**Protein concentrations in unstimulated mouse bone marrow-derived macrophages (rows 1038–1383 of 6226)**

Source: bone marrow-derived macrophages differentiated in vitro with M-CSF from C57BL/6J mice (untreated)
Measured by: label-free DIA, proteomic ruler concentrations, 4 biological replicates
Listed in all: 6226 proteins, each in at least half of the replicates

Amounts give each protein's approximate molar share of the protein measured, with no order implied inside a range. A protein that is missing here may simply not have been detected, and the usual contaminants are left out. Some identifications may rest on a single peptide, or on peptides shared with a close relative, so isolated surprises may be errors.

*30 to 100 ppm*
Abr (Active breakpoint cluster region-related protein); Acly (ATP-citrate synthase); Aco1 (Cytoplasmic aconitate hydratase); Acot13 (Acyl-coenzyme A thioesterase 13); Acot9 (Acyl-coenzyme A thioesterase 9, mitochondrial); Acsl1 (Long-chain-fatty-acid--CoA ligase 1); Adgre1 (Adhesion G protein-coupled receptor E1); Adk (Adenosine kinase); Adsl (Adenylosuccinate lyase); Ahcyl2 (Putative adenosylhomocysteinase 3); Ahsg (Alpha-2-HS-glycoprotein); Aifm1 (Apoptosis-inducing factor 1, mitochondrial); Aimp2 (Aminoacyl tRNA synthase complex-interacting multifunctional protein 2); Alyref (THO complex subunit 4); Ankfy1 (Rabankyrin-5); Ap1g1 (AP-1 complex subunit gamma-1); Apbb1ip (Amyloid beta A4 precursor protein-binding family B member 1-interacting protein); Api5 (Apoptosis inhibitor 5); Apobec1 (C->U-editing enzyme APOBEC-1); Apool (MICOS complex subunit Mic27); Arap1 (Arf-GAP with Rho-GAP domain, ANK repeat and PH domain-containing protein 1); Arhgap17 (Rho GTPase-activating protein 17); Arhgef1 (Rho guanine nucleotide exchange factor 1); Arhgef2 (Rho guanine nucleotide exchange factor 2); Arl1 (ADP-ribosylation factor-like protein 1); Arpp19 (cAMP-regulated phosphoprotein 19); Atad3a (ATPase family AAA domain-containing protein 3A); Atg7 (Ubiquitin-like modifier-activating enzyme ATG7); Atl3 (Atlastin-3).
Atp1a3 (Sodium/potassium-transporting ATPase subunit alpha-3); Atp2a2 (Sarcoplasmic/endoplasmic reticulum calcium ATPase 2); Atp2b1 (Plasma membrane calcium-transporting ATPase 1); Atp6ap1 (V-type proton ATPase subunit S1); Atp6ap2 (Renin receptor); Atp6v0a1 (V-type proton ATPase subunit a); Atp6v1f (V-type proton ATPase subunit F); Bak1 (Bcl-2 homologous antagonist/killer); Blmh (Bleomycin hydrolase); Bphl (Serine hydrolase BPHL); Bpnt1 (3'(2'),5'-bisphosphate nucleotidase 1); Brox (BRO1 domain-containing protein BROX); Bub3 (Mitotic checkpoint protein BUB3); C1qbp (Complement component 1 Q subcomponent-binding protein, mitochondrial); Camk1 (Calcium/calmodulin-dependent protein kinase type 1); Casp8 (Caspase-8); Cbr2 (Carbonyl reductase [NADPH] 2); Cd47 (Leukocyte surface antigen CD47); Cdipt (CDP-diacylglycerol--inositol 3-phosphatidyltransferase); Cdv3 (Protein CDV3); Chchd3 (MICOS complex subunit Mic19); Chil3 (Chitinase-like protein 3); Chordc1 (Cysteine and histidine-rich domain-containing protein 1); Cisd2 (CDGSH iron-sulfur domain-containing protein 2); Ckap4 (Cytoskeleton-associated protein 4); Cmtm3 (CKLF-like MARVEL transmembrane domain-containing protein 3); Cnih4 (Protein cornichon homolog 4); Commd5 (COMM domain-containing protein 5); Comt (Catechol O-methyltransferase).
Cope (Coatomer subunit epsilon); Cops4 (COP9 signalosome complex subunit 4); Cops5 (COP9 signalosome complex subunit 5); Copz1 (Coatomer subunit zeta-1); Cox5a (Cytochrome c oxidase subunit 5A, mitochondrial); Cpne1 (Copine-1); Cpne2 (Copine-2); Crk (Adapter molecule crk); Crkl (Crk-like protein); Cryl1 (Lambda-crystallin homolog); Cse1l (Exportin-2); Csnk2a1 (Casein kinase II subunit alpha); Cyria (CYFIP-related Rac1 interactor A); Cyth4 (Cytohesin-4); Dcps (m7GpppX diphosphatase); Dctn3 (Dynactin subunit 3); Ddi2 (Protein DDI1 homolog 2); Ddx1 (ATP-dependent RNA helicase DDX1); Ddx17 (Probable ATP-dependent RNA helicase DDX17); Ddx19a (ATP-dependent RNA helicase DDX19A); Ddx6 (Probable ATP-dependent RNA helicase DDX6); Decr1 (2,4-dienoyl-CoA reductase [(3E)-enoyl-CoA-producing], mitochondrial); Dek (Protein DEK); Dhfr (Dihydrofolate reductase); Dhx15 (ATP-dependent RNA helicase DHX15); Dhx9 (RNA helicase); Diaph1 (Protein diaphanous homolog 1); Dnm1l (Dynamin-1-like protein); Dpm1 (Dolichol-phosphate mannosyltransferase subunit 1).
Dync1i2 (Cytoplasmic dynein 1 intermediate chain 2); Ebp (3-beta-hydroxysteroid-Delta(8),Delta(7)-isomerase); Eci1 (Enoyl-CoA delta isomerase 1, mitochondrial); Eea1 (Early endosome antigen 1); Eif3d (Eukaryotic translation initiation factor 3 subunit D); Eif3j1 (Eukaryotic translation initiation factor 3 subunit J-A); Eif3k (Eukaryotic translation initiation factor 3 subunit K); Eif4g2 (Eukaryotic translation initiation factor 4 gamma 2); Elmo1 (Engulfment and cell motility protein 1); Emd (Emerin); Eny2 (Transcription and mRNA export factor ENY2); Epb41l2 (Band 4.1-like protein 2); Ephx1 (Epoxide hydrolase 1); Eprs1 (Bifunctional glutamate/proline--tRNA ligase); Erap1 (Endoplasmic reticulum aminopeptidase 1); Ergic1 (Endoplasmic reticulum-Golgi intermediate compartment protein 1); Erlin2 (Erlin-2); Farsa (Phenylalanine--tRNA ligase alpha subunit); Fcer1g (High affinity immunoglobulin epsilon receptor subunit gamma); Fkbp4 (Peptidyl-prolyl cis-trans isomerase FKBP4); Flii (Protein flightless-1 homolog); Fmnl1 (Formin-like protein 1); Fnbp1 (Formin-binding protein 1); Gabarap (Gamma-aminobutyric acid receptor-associated protein); Galk1 (Galactokinase); Galk2 (N-acetylgalactosamine kinase); Gars1 (Glycine--tRNA ligase); Gatd1 (Glutamine amidotransferase-like class 1 domain-containing protein 1); Gatd3 (Glutamine amidotransferase-like class 1 domain-containing protein 3, mitochondrial).
Gatm (Glycine amidinotransferase, mitochondrial); Gda (Guanine deaminase); Gfus (GDP-L-fucose synthase); Glg1 (Golgi apparatus protein 1); Glrx3 (Glutaredoxin-3); Gm20441 (Predicted gene 20441); Gmip (GEM-interacting protein); Gna13 (Guanine nucleotide-binding protein subunit alpha-13); Gnaq (Guanine nucleotide-binding protein G(q) subunit alpha); Gnas (Guanine nucleotide-binding protein G(s) subunit alpha isoforms short); Grpel1 (GrpE protein homolog 1, mitochondrial); Gspt1 (Eukaryotic peptide chain release factor GTP-binding subunit ERF3A); Gsr (Glutathione reductase, mitochondrial); Gvin1 (Interferon-induced very large GTPase 1); Hck (Tyrosine-protein kinase HCK); Hdlbp (Vigilin); Hm13 (Signal peptide peptidase); Hnrnpa0 (Heterogeneous nuclear ribonucleoprotein A0); Hpgds (Hematopoietic prostaglandin D synthase); Hspa1a (Heat shock 70 kDa protein 1A); Iah1 (Isoamyl acetate-hydrolyzing esterase 1 homolog); Iars1 (Isoleucine--tRNA ligase, cytoplasmic); Idh3b (Isocitrate dehydrogenase); Ifitm2 (Interferon-induced transmembrane protein 2); Ilf2 (Interleukin enhancer-binding factor 2); Impdh2 (Inosine-5'-monophosphate dehydrogenase 2); Ist1 (IST1 homolog); Itgb1 (Integrin beta-1); Itm2b (Integral membrane protein 2B).
Itpa (Inosine triphosphate pyrophosphatase); Jpt2 (Jupiter microtubule associated homolog 2); Kars1 (Lysine--tRNA ligase); Khdrbs1 (KH domain-containing, RNA-binding, signal transduction-associated protein 1); Kif5b (Kinesin-1 heavy chain); Lamtor4 (Ragulator complex protein LAMTOR4); Lap3 (Cytosol aminopeptidase); Lars1 (Leucine--tRNA ligase, cytoplasmic); Limd2 (LIM domain-containing protein 2); Lims1 (LIM and senescent cell antigen-like-containing domain protein 1); Lrp1 (Prolow-density lipoprotein receptor-related protein 1); Lsm2 (U6 snRNA-associated Sm-like protein LSm2); Lsm4 (U6 snRNA-associated Sm-like protein LSm4); Lyn (Tyrosine-protein kinase Lyn); Lypla1 (Acyl-protein thioesterase 1); Lypla2 (Acyl-protein thioesterase 2); Manba (Beta-mannosidase); Map2k2 (Dual-specificity mitogen-activated protein kinase kinase 2); Map4 (Microtubule-associated protein 4); Marcksl1 (MARCKS-related protein); Mcts1 (Malignant T-cell-amplified sequence 1); Mgst1 (Microsomal glutathione S-transferase 1); Mlec (Malectin); Mocs3 (Adenylyltransferase and sulfurtransferase MOCS3); Mrpl12 (Large ribosomal subunit protein bL12m); Mt1 (Metallothionein-1); Mtdh (Protein LYRIC); Myadm (Myeloid-associated differentiation marker); Mybbp1a (Myb-binding protein 1A).
Myg1 (MYG1 exonuclease); Naa50 (N-alpha-acetyltransferase 50); Nap1l4 (Nucleosome assembly protein 1-like 4); Ncstn (Nicastrin); Ndufa12 (NADH dehydrogenase [ubiquinone] 1 alpha subcomplex subunit 12); Ndufa2 (NADH dehydrogenase [ubiquinone] 1 alpha subcomplex subunit 2); Ndufa5 (NADH dehydrogenase [ubiquinone] 1 alpha subcomplex subunit 5); Ndufa6 (NADH dehydrogenase [ubiquinone] 1 alpha subcomplex subunit 6); Ndufa7 (NADH dehydrogenase [ubiquinone] 1 alpha subcomplex subunit 7); Ndufa9 (NADH dehydrogenase [ubiquinone] 1 alpha subcomplex subunit 9, mitochondrial); Ndufb10 (NADH dehydrogenase [ubiquinone] 1 beta subcomplex subunit 10); Ndufb4 (NADH dehydrogenase [ubiquinone] 1 beta subcomplex subunit 4); Ndufb6 (NADH dehydrogenase [ubiquinone] 1 beta subcomplex subunit 6); Ndufb9 (NADH dehydrogenase [ubiquinone] 1 beta subcomplex subunit 9); Ndufs1 (NADH-ubiquinone oxidoreductase 75 kDa subunit, mitochondrial); Ndufs2 (NADH dehydrogenase [ubiquinone] iron-sulfur protein 2, mitochondrial); Ndufs3 (NADH dehydrogenase [ubiquinone] iron-sulfur protein 3, mitochondrial); Ndufv1 (NADH dehydrogenase [ubiquinone] flavoprotein 1, mitochondrial); Nek7 (Serine/threonine-protein kinase Nek7); Niban1 (Protein Niban 1); Nipsnap3b (Protein NipSnap homolog 3B); Nmral1 (NmrA-like family domain-containing protein 1); Nmt1 (Glycylpeptide N-tetradecanoyltransferase 1); Nmt2 (Glycylpeptide N-tetradecanoyltransferase 2); Nop56 (Nucleolar protein 56); Npepps (Puromycin-sensitive aminopeptidase); Nptn (Neuroplastin); Nt5c3a (Cytosolic 5'-nucleotidase 3A); Nudt2 (Bis(5'-nucleosyl)-tetraphosphatase [asymmetrical]).
Nudt21 (Cleavage and polyadenylation specificity factor subunit 5); Nutf2 (Nuclear transport factor 2); Oas3 (2'-5'-oligoadenylate synthase 3); Ociad1 (OCIA domain-containing protein 1); Ostc (Oligosaccharyltransferase complex subunit OSTC); Pafah1b3 (Platelet-activating factor acetylhydrolase IB subunit alpha1); Pcdhgc5 (Protocadherin gamma subfamily C, 5); Pcmt1 (Protein-L-isoaspartate(D-aspartate) O-methyltransferase); Pcnp (PEST proteolytic signal-containing nuclear protein); Pcp4l1 (Purkinje cell protein 4-like protein 1); Pdap1 (28 kDa heat- and acid-stable phosphoprotein); Pfdn1 (Prefoldin subunit 1); Pfkp (ATP-dependent 6-phosphofructokinase, platelet type); Pgm2 (Phosphopentomutase); Pgrmc1 (Membrane-associated progesterone receptor component 1); Pgrmc2 (Membrane-associated progesterone receptor component 2); Phgdh (D-3-phosphoglycerate dehydrogenase); Pi4k2a (Phosphatidylinositol 4-kinase type 2-alpha); Pid1 (PTB-containing, cubilin and LRP1-interacting protein); Pik3ap1 (Phosphoinositide 3-kinase adapter protein 1); Pik3c3 (Phosphatidylinositol 3-kinase catalytic subunit type 3); Pik3cb (Phosphatidylinositol 4,5-bisphosphate 3-kinase catalytic subunit beta isoform); Pin1 (Peptidyl-prolyl cis-trans isomerase NIMA-interacting 1); Plcg2 (1-phosphatidylinositol 4,5-bisphosphate phosphodiesterase gamma-2); Plin2 (Perilipin-2); Plxnb2 (Plexin-B2); Pon3 (Serum paraoxonase/lactonase 3); Ppa1 (Inorganic pyrophosphatase); Ppp1cc (Serine/threonine-protein phosphatase PP1-gamma catalytic subunit).
Ppp2r1b (Serine/threonine-protein phosphatase 2A 65 kDa regulatory subunit A beta isoform); Ppp2r2a (Serine/threonine-protein phosphatase 2A 55 kDa regulatory subunit B alpha isoform); Prkcd (Protein kinase C delta type); Prps1 (Ribose-phosphate pyrophosphokinase 1); Psmb9 (Proteasome subunit beta); Psmd5 (26S proteasome non-ATPase regulatory subunit 5); Psmd9 (26S proteasome non-ATPase regulatory subunit 9); Ptpn1 (Tyrosine-protein phosphatase non-receptor type 1); Pura (Transcriptional activator protein Pur-alpha); Q91V76 (Ester hydrolase C11orf54 homolog); Qars1 (Glutamine--tRNA ligase); Qki (KH domain-containing RNA-binding protein QKI); QNG1 (Queuosine 5'-phosphate N-glycosylase/hydrolase); Rab35 (Ras-related protein Rab-35); Rab3d (Ras-related protein Rab-3D); Rab5a (Ras-related protein Rab-5A); Rab5b (Ras-related protein Rab-5B); Rab7b (Ras-related protein Rab-7b); Rab9a (Ras-related protein Rab-9A); Rad23b (UV excision repair protein RAD23 homolog B); Ralb (Ras-related protein Ral-B); Rap1gds1 (Rap1 GTPase-GDP dissociation stimulator 1); Rasa1 (RAS p21 protein activator 1); Rbm14 (RNA-binding protein 14); Rcc2 (Protein RCC2); Rer1 (Protein RER1); Rigi (Antiviral innate immune response receptor RIG-I); Rps10 (Small ribosomal subunit protein eS10); Rps27 (Small ribosomal subunit protein eS27).
Rras (Ras-related protein R-Ras); Ruvbl1 (RuvB-like 1); Ruvbl2 (RuvB-like 2); Samm50 (Sorting and assembly machinery component 50 homolog); Sar1b (Small COPII coat GTPase SAR1B); Sbds (Ribosome maturation protein SBDS); Scamp3 (Secretory carrier-associated membrane protein 3); Sdf2l1 (Stromal cell-derived factor 2-like protein 1); Sec23b (Protein transport protein Sec23B); Sec61a1 (Protein transport protein Sec61 subunit alpha isoform 1); Septin11 (Septin-11); Septin9 (Septin-9); Serpinb9 (Leukocyte elastase inhibitor); Serpinh1 (Serpin H1); Sf3b3 (Splicing factor 3B subunit 3); Sh3gl1 (Endophilin-A2); Sh3glb1 (Endophilin-B1); Sh3kbp1 (SH3 domain-containing kinase-binding protein 1); Skp1 (S-phase kinase-associated protein 1); Slc25a1 (Tricarboxylate transport protein, mitochondrial); Slc25a10 (Mitochondrial dicarboxylate carrier); Slc25a13 (Electrogenic aspartate/glutamate antiporter SLC25A13, mitochondrial); Slc25a20 (Mitochondrial carnitine/acylcarnitine carrier protein); Slc39a8 (Metal cation symporter ZIP8); Smpdl3a (Cyclic GMP-AMP phosphodiesterase SMPDL3A); Snrpa1 (U2 small nuclear ribonucleoprotein A'); Snx8 (Sorting nexin-8); Soat1 (Sterol O-acyltransferase 1); Sord (Sorbitol dehydrogenase).
Spcs3 (Signal peptidase complex subunit 3); Sqstm1 (Sequestosome-1); Srm (Spermidine synthase); Srp72 (Signal recognition particle subunit SRP72); Srp9 (Signal recognition particle 9 kDa protein); Srprb (Signal recognition particle receptor subunit beta); Srsf10 (Serine/arginine-rich splicing factor 10); Ssbp1 (Single-stranded DNA-binding protein, mitochondrial); Stk4 (Serine/threonine-protein kinase 4); Suclg2 (Succinate--CoA ligase [GDP-forming] subunit beta, mitochondrial); Sumo1 (Small ubiquitin-related modifier 1); Swap70 (Switch-associated protein 70); Tap1 (Antigen peptide transporter 1); Tap2 (Antigen peptide transporter 2); Tars1 (Threonine--tRNA ligase 1, cytoplasmic); Tbc1d13 (TBC1 domain family member 13); Tbcb (Tubulin-folding cofactor B); Tcea1 (Transcription elongation factor A protein 1); Tfg (TFG protein); Tfrc (Transferrin receptor protein 1); Tlr13 (Toll-like receptor 13); Tlr9 (Toll-like receptor 9); Tmco1 (Calcium load-activated calcium channel); Tmed2 (Transmembrane emp24 domain-containing protein 2); Tmed5 (Transmembrane emp24 domain-containing protein 5); Tmem33 (Transmembrane protein 33); Tmx3 (Protein disulfide-isomerase TMX3); Tnfaip8 (Tumor necrosis factor alpha-induced protein 8); Tomm20 (Mitochondrial import receptor subunit TOM20 homolog).
Tomm40 (Mitochondrial import receptor subunit TOM40 homolog); Tpm1 (Tropomyosin alpha-1 chain); Tpp2 (Tripeptidyl-peptidase 2); Trappc6b (Trafficking protein particle complex subunit 6B); Trex1 (Three-prime repair exonuclease 1); Txndc12 (Thioredoxin domain-containing protein 12); U2af1 (Splicing factor U2AF 35 kDa subunit); U2af2 (Splicing factor U2AF 65 kDa subunit); Ubap1 (Ubiquitin-associated protein 1); Ube2l6 (Ubiquitin/ISG15-conjugating enzyme E2 L6); Uchl5 (Ubiquitin carboxyl-terminal hydrolase isozyme L5); Ufc1 (Ubiquitin-fold modifier-conjugating enzyme 1); Uggt1 (UDP-glucose:glycoprotein glucosyltransferase 1); Uqcrb (Cytochrome b-c1 complex subunit 7); Uqcrh (Cytochrome b-c1 complex subunit 6, mitochondrial); Uso1 (General vesicular transport factor p115); Vamp7 (Vesicle-associated membrane protein 7); Vars1 (Valine--tRNA ligase); Vma21 (Vacuolar ATPase assembly integral membrane protein Vma21); Vps25 (Vacuolar protein-sorting-associated protein 25); Vti1b (Vesicle transport through interaction with t-SNAREs 1B homolog); Was (Actin nucleation-promoting factor WAS); Wdr6 (tRNA (34-2'-O)-methyltransferase regulator WDR6); Xpo1 (Exportin-1); Yars1 (Tyrosine--tRNA ligase, cytoplasmic); Zbp1 (Z-DNA-binding protein 1); Zyx (Zyxin).